**feoA (Fe(2+) transport protein A) in Escherichia coli [P0AEL3]**

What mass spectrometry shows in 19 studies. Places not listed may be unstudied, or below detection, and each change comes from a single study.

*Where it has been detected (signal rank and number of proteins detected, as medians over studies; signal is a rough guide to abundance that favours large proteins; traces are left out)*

  cultured cells | #1200 of 2200 (12 studies, middle half 1000 to 1500)
  cultured cells (Escherichia coli with Escherichia phage hildybeyeler) | #1400 of 2400 (1 study)
  cultured cells (Escherichia coli with Escherichia virus T7) | #1700 of 2700 (1 study)

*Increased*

  fur deletion vs wild type, anaerobic growth — uropathogenic Escherichia coli CFT073 cells grown in MOPS glucose minimal medium — 15x (n=3)
  fur ryhB double deletion vs wild type, anaerobic growth — uropathogenic Escherichia coli CFT073 cells grown in MOPS glucose minimal medium — 19x (n=3)
  fur ryhB double deletion vs wild type, aerobic growth — uropathogenic Escherichia coli CFT073 cells grown in MOPS glucose minimal medium — 2.2x (n=3)
  fur deletion vs wild type, anaerobic growth — Escherichia coli K-12 MG1655 cells grown in MOPS glucose minimal medium — 110x (n=3)
  fur ryhB double deletion vs wild type, anaerobic growth — Escherichia coli K-12 MG1655 cells grown in MOPS glucose minimal medium — 120x (n=3)
  early stationary phase vs exponential phase — Escherichia coli K-12 DH5α cells grown in M9LB medium — 4.1x (n=3)
  mnmA deletion vs wild type — Escherichia coli BW25113 cells grown anaerobically in LB with nitrate — 1.9x (n=3)
  2,2'-dipyridyl (iron chelation) vs no chelator, in tusA deletion — Escherichia coli BW25113 cells grown anaerobically in LB with nitrate — quantified only in ΔtusA + dipyridyl (n=3)
  tolC ybjP double deletion vs wild type, exponential phase — Escherichia coli BW25113 cells grown in Mueller Hinton broth, exponential phase — 1.8x (n=3)
  EPEC-1 infection (2 h) vs uninfected — human SNU-C5 colorectal cancer cells — 23x (n=2)
  EPEC-2 infection (2 h) vs uninfected — human SNU-C5 colorectal cancer cells — 19x (n=2)
  EPEC-1 TirAA infection (2 h) vs uninfected — human SNU-C5 colorectal cancer cells — 35x (n=2)

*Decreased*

  human serum vs RPMI medium, 2 h — Escherichia coli clinical strain B36 cells — 2.6x (n=6)
  human serum vs RPMI medium, 2 h — Escherichia coli clinical strain MS14384 cells — 2x (n=6)
  aerobic vs anaerobic growth, wild type — uropathogenic Escherichia coli CFT073 cells grown in MOPS glucose minimal medium — 4.7x (n=3)
  aerobic vs anaerobic growth, wild type — Escherichia coli K-12 MG1655 cells grown in MOPS glucose minimal medium — 5.3x (n=3)
  nitroxoline-resistant mutant M10 vs wild type — Escherichia coli ATCC 25922 grown to early stationary phase in Mueller-Hinton broth — 1.7x (n=4)
  recA deletion vs wild type, both treated with ciprofloxacin — Escherichia coli ATCC 25922 cultures in LB medium — 2.7x (n=6)
  corramycin (0.125x MIC) vs DMSO — Escherichia coli ATCC 25922 cells grown in LB to early stationary phase — 3x (n=4)